# Proteins co-purifying with GFP-tagged ERCC1 R156W versus GFP alone in untreated human ERCC1-knockout cells

ERCC1 forms an endonuclease with XPF (ERCC4) that is required for nucleotide excision repair and also contributes to crosslink and break repair. R156W is a disease-associated missense change that disrupts a salt bridge just below the pocket through which ERCC1 binds the repair factor XPA. ERCC1-deficient human cells were reconstituted with GFP-tagged ERCC1 R156W or GFP alone, and proteins captured from untreated cells with anti-GFP beads were identified by label-free mass spectrometry.

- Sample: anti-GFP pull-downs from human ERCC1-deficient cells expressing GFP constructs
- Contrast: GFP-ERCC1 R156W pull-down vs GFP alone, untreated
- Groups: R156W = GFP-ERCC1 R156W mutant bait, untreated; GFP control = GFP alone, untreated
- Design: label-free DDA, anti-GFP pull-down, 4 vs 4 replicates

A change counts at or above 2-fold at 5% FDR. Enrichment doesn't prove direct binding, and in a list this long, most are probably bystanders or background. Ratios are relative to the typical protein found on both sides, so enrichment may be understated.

Of 538 proteins compared, 118 were enriched.

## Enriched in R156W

| gene | accession | protein name | fold | same direction in |
| --- | --- | --- | --- | --- |
| HSPA4 | P34932 | Heat shock 70 kDa protein 4 | 6600x | 4/4 |
| ERCC1 | P07992 | DNA excision repair protein ERCC-1 | 2500x | 4/4 |
| ERCC4 | Q92889 | DNA repair endonuclease XPF | 330x | 4/4 |
| AIFM1 | O95831 | Apoptosis-inducing factor 1, mitochondrial | 120x | 4/4 |
| BAG2 | O95816 | BAG family molecular chaperone regulator 2 | 100x | 4/4 |
| HSPA1B/HSPA1A | P0DMV9 | Heat shock 70 kDa protein 1B | 40x | 4/4 |
| HSPA8 | P11142 | Heat shock cognate 71 kDa protein | 33x | 4/4 |
| SLC25A13 | Q9UJS0 | Electrogenic aspartate/glutamate antiporter SLC25A13, mitochondrial | 20x | 4/4 |
| FAR1 | Q8WVX9 | Fatty acyl-CoA reductase 1 | 18x | 4/4 |
| TIMM50 | Q3ZCQ8 | Mitochondrial import inner membrane translocase subunit TIM50 | 16x | 4/4 |
| DNAJB11 | Q9UBS4 | DnaJ homolog subfamily B member 11 | 15x | 4/4 |
| SLC25A22/SLC25A18 | Q9H936 | Mitochondrial glutamate carrier 1 | 14x | 4/4 |
| PCNA | P12004 | Proliferating cell nuclear antigen | 12x | 4/4 |
| DNAJA1 | P31689 | DnaJ homolog subfamily A member 1 | 11x | 4/4 |
| FBL | P22087 | rRNA 2'-O-methyltransferase fibrillarin | 11x | 4/4 |
| POLR2B | P30876 | DNA-directed RNA polymerase II subunit RPB2 | 11x | 4/4 |
| SLC25A1 | P53007 | Tricarboxylate transport protein, mitochondrial | 11x | 4/4 |
| SFXN3 | Q9BWM7 | Sideroflexin-3 | 11x | 4/4 |
| HSPH1 | Q92598 | Heat shock protein 105 kDa | 10x | 4/4 |
| DNAJA2 | O60884 | DnaJ homolog subfamily A member 2 | 10x | 4/4 |
| TMX3 | Q96JJ7 | Protein disulfide-isomerase TMX3 | 8.6x | 4/4 |
| SSR4 | P51571 | Translocon-associated protein subunit delta | 8.2x | 4/4 |
| RCN2 | Q14257 | Reticulocalbin-2 | 7.9x | 4/4 |
| AFG3L2 | Q9Y4W6 | Mitochondrial inner membrane m-AAA protease component AFG3L2 | 7.2x | 4/4 |
| VPS4A | Q9UN37 | Vacuolar protein sorting-associated protein 4A | 7x | 4/4 |
| DNAJA3 | Q96EY1 | DnaJ homolog subfamily A member 3, mitochondrial | 6.9x | 4/4 |
| HSPBP1 | Q9NZL4 | Hsp70-binding protein 1 | 6.8x | 4/4 |
| B4DLN1 | B4DLN1 | Mitochondrial dicarboxylate carrier | 6.8x | 4/4 |
| TUBB4A | P04350 | Tubulin beta-4A chain | 6.7x | 4/4 |
| CAD | P27708 | Multifunctional protein CAD | 6.6x | 4/4 |
| ATAD3A/ATAD3B | Q9NVI7 | ATPase family AAA domain-containing protein 3A | 6.5x | 4/4 |
| MSH6 | P52701 | DNA mismatch repair protein Msh6 | 6.4x | 4/4 |
| SLC25A6 | P12236 | ADP/ATP translocase 3 | 6.4x | 4/4 |
| TUBB2A | Q13885 | Tubulin beta-2A chain | 6.2x | 4/4 |
| TIMM21 | Q9BVV7 | Mitochondrial import inner membrane translocase subunit Tim21 | 6.1x | 4/4 |
| GLUD1/GLUD2 | P00367 | Glutamate dehydrogenase 1, mitochondrial | 5.7x | 4/4 |
| PFKL | P17858 | ATP-dependent 6-phosphofructokinase, liver type | 5.5x | 4/4 |
| DPM1 | O60762 | Dolichol-phosphate mannosyltransferase subunit 1 | 5.4x | 4/4 |
| DNAJC7 | Q99615 | DnaJ homolog subfamily C member 7 | 5.4x | 4/4 |
| MYO1C | O00159 | Unconventional myosin-Ic | 5.4x | 4/4 |
| NUBP2 | Q9Y5Y2 | Cytosolic Fe-S cluster assembly factor NUBP2 | 5.4x | 4/4 |
| BSG | P35613 | Basigin | 5.2x | 4/4 |
| SLC1A5 | Q15758 | Neutral amino acid transporter B(0) | 5.1x | 4/4 |
| SPTLC1 | O15269 | Serine palmitoyltransferase 1 | 4.9x | 4/4 |
| RPS4X/RPS4Y1 | P62701 | Small ribosomal subunit protein eS4, X isoform | 4.8x | 4/4 |
| SLC25A3 | Q00325 | Solute carrier family 25 member 3 | 4.7x | 4/4 |
| FAS | P25445 | Tumor necrosis factor receptor superfamily member 6 | 4.6x | 2/2 |
| TUBB4B | P68371 | Tubulin beta-4B chain | 4.6x | 4/4 |
| SLC25A5 | P05141 | ADP/ATP translocase 2 | 4.5x | 4/4 |
| TECR | Q9NZ01 | Very-long-chain enoyl-CoA reductase | 4.5x | 4/4 |
| MAGEA1 | P43355 | Melanoma-associated antigen 1 | 4.5x | 2/2 |
| SLC16A1 | P53985 | Monocarboxylate transporter 1 | 4.3x | 4/4 |
| TMEM33 | P57088 | Transmembrane protein 33 | 4.3x | 4/4 |
| DNAJB2 | P25686 | DnaJ homolog subfamily B member 2 | 4.1x | 4/4 |
| TUBB6 | Q9BUF5 | Tubulin beta-6 chain | 4.1x | 4/4 |
| NUP93 | Q8N1F7 | Nuclear pore complex protein Nup93 | 4x | 4/4 |
| MYO1B | O43795 | Unconventional myosin-Ib | 3.9x | 4/4 |
| TUBB3 | Q13509 | Tubulin beta-3 chain | 3.9x | 4/4 |
| MOGS | Q13724 | Mannosyl-oligosaccharide glucosidase | 3.9x | 3/3 |
| TUBB | P07437 | Tubulin beta chain | 3.6x | 4/4 |
| SLC2A1 | P11166 | Solute carrier family 2, facilitated glucose transporter member 1 | 3.5x | 4/4 |
| TUBA1B/TUBA4A | P68363 | Tubulin alpha-1B chain | 3.5x | 4/4 |
| ALDH1B1 | P30837 | Aldehyde dehydrogenase X, mitochondrial | 3.4x | 4/4 |
| UMPS | P11172 | Uridine 5'-monophosphate synthase | 3.4x | 4/4 |
| MCM7 | P33993 | DNA replication licensing factor MCM7 | 3.4x | 4/4 |
| NOP58 | Q9Y2X3 | Nucleolar protein 58 | 3.4x | 4/4 |
| HACD3 | Q9P035 | Very-long-chain (3R)-3-hydroxyacyl-CoA dehydratase 3 | 3.3x | 4/4 |
| ARAF | P10398 | Serine/threonine-protein kinase A-Raf | 3.3x | 4/4 |
| HSP90AA1 | P07900 | Heat shock protein HSP 90-alpha | 3.3x | 4/4 |
| APOL2 | Q9BQE5 | Apolipoprotein L2 | 3.2x | 4/4 |
| IMMT | Q16891 | MICOS complex subunit MIC60 | 3.1x | 4/4 |
| RUVBL2 | Q9Y230 | RuvB-like 2 | 3x | 4/4 |
| NDUFA4 | O00483 | Cytochrome c oxidase subunit NDUFA4 | 3x | 4/4 |
| PGAM5 | Q96HS1 | Serine/threonine-protein phosphatase PGAM5, mitochondrial | 3x | 4/4 |
| BAG3 | O95817 | BAG family molecular chaperone regulator 3 | 2.9x | 4/4 |
| LGALS3BP | Q08380 | Galectin-3-binding protein | 2.9x | 4/4 |
| APMAP | Q9HDC9 | Adipocyte plasma membrane-associated protein | 2.8x | 4/4 |
| ATP2A2/ATP2A1 | P16615 | Sarcoplasmic/endoplasmic reticulum calcium ATPase 2 | 2.8x | 4/4 |
| SSR3 | Q9UNL2 | Translocon-associated protein subunit gamma | 2.8x | 4/4 |
| ERAL1 | O75616 | GTPase Era, mitochondrial | 2.7x | 4/4 |
| TUBA3D/TUBA3C/TUBA3E | P0DPH8 | Tubulin alpha-3D chain | 2.7x | 4/4 |
| ILVBL | A1L0T0 | 2-hydroxyacyl-CoA lyase 2 | 2.7x | 4/4 |
| PRDX6 | P30041 | Peroxiredoxin-6 | 2.6x | 4/4 |
| ATP1A1 | P05023 | Sodium/potassium-transporting ATPase subunit alpha-1 | 2.6x | 4/4 |
| SEC61A1/SEC61A2 | P61619 | Protein transport protein Sec61 subunit alpha isoform 1 | 2.6x | 4/4 |
| RUVBL1 | Q9Y265 | RuvB-like 1 | 2.6x | 4/4 |
| RPS14 | P62263 | Small ribosomal subunit protein uS11 | 2.6x | 4/4 |
| STIP1 | P31948 | Stress-induced-phosphoprotein 1 | 2.5x | 4/4 |
| RPS16 | P62249 | Small ribosomal subunit protein uS9 | 2.5x | 4/4 |
| RPS13 | P62277 | Small ribosomal subunit protein uS15 | 2.5x | 4/4 |
| PRKDC | P78527 | DNA-dependent protein kinase catalytic subunit | 2.4x | 4/4 |
| CHP1 | Q99653 | Calcineurin B homologous protein 1 | 2.4x | 4/4 |
| SLC3A2 | P08195 | Amino acid transporter heavy chain SLC3A2 | 2.4x | 4/4 |
| ST13/ST13P5/ST13P4 | P50502 | Hsc70-interacting protein | 2.4x | 4/4 |
| RPS9 | P46781 | Small ribosomal subunit protein uS4 | 2.3x | 4/4 |
| RPS3 | P23396 | Small ribosomal subunit protein uS3 | 2.3x | 4/4 |
| DDB1 | Q16531 | DNA damage-binding protein 1 | 2.3x | 4/4 |
| HSPA5 | P11021 | Endoplasmic reticulum chaperone BiP | 2.3x | 4/4 |
| CPSF3 | Q9UKF6 | Cleavage and polyadenylation specificity factor subunit 3 | 2.3x | 4/4 |
| RRBP1 | Q9P2E9 | Ribosome-binding protein 1 | 2.2x | 4/4 |
| TIMMDC1 | Q9NPL8 | Complex I assembly factor TIMMDC1, mitochondrial | 2.2x | 4/4 |
| RPSA | P08865 | Small ribosomal subunit protein uS2 | 2.2x | 4/4 |
| TM9SF3 | Q9HD45 | Transmembrane 9 superfamily member 3 | 2.2x | 4/4 |
| PPIB | P23284 | Peptidyl-prolyl cis-trans isomerase B | 2.2x | 4/4 |
| MMS19 | Q96T76 | MMS19 nucleotide excision repair protein homolog | 2.2x | 4/4 |
| KRT18 | P05783 | Keratin, type I cytoskeletal 18 | 2.1x | 4/4 |
| ITGB1 | P05556 | Integrin beta-1 | 2x | 4/4 |

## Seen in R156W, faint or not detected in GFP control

| gene | accession | name | replicates detected |
| --- | --- | --- | --- |
| SLX4IP | Q5VYV7 | Protein SLX4IP | 4/4 |
| MAIP1 | Q8WWC4 | m-AAA protease-interacting protein 1, mitochondrial | 4/4 |
| TIMM23/TIMM23B | O14925 | Mitochondrial import inner membrane translocase subunit Tim23 | 4/4 |
| ERLIN1 | O75477 | Erlin-1 | 4/4 |
| SCO2 | O43819 | Protein SCO2 homolog, mitochondrial | 4/4 |
| CTSB | P07858 | Cathepsin B | 4/4 |
| NDUFS2 | O75306 | NADH dehydrogenase [ubiquinone] iron-sulfur protein 2, mitochondrial | 4/4 |
| AGK | Q53H12 | Acylglycerol kinase, mitochondrial | 4/4 |
| BAG5 | Q9UL15 | BAG family molecular chaperone regulator 5 | 4/4 |
| MICOS13 | Q5XKP0 | MICOS complex subunit MIC13 | 4/4 |
| COX5A | P20674 | Cytochrome c oxidase subunit 5A, mitochondrial | 4/4 |

Alongside XPF, the mutant bait carries a large chaperone complement: the HSP110 family member HSPA4, BAG2, HSP70 proteins, HSPH1 and several DNAJ co-chaperones, a pattern typical of a destabilized or partly misfolded protein. Many mitochondrial inner-membrane proteins (carriers of the SLC25 family, AIFM1, TIMM50, TIMM23, AFG3L2) are also enriched. Their capture may reflect nonspecific association of the misfolded fusion rather than a defined function, and the mutant and control lines were generated separately.